SAOUHSC_01657 (ABC transporter, putative), Staphylococcus aureus [Q2FY17]

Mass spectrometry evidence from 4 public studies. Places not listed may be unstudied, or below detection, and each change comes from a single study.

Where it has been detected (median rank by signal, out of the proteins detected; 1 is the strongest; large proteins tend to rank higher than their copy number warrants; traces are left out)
  cultured cells: no. 1100 of 1600 (3 studies, 920 to 1100)

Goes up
  3.13 µM I16 vs DMSO, exponential phase, in Staphylococcus aureus NCTC 8325 cultures in exponential growth phase: 2.1× (n=3)
  TiO2 nanotube surface vs plain 3D-printed titanium surface, in Staphylococcus aureus NCTC 8325 bacteria adhered to 3D-printed Ti-6Al-4V ELI surfaces for 8 h: quantified only in TiO2 nanotubes (n=3)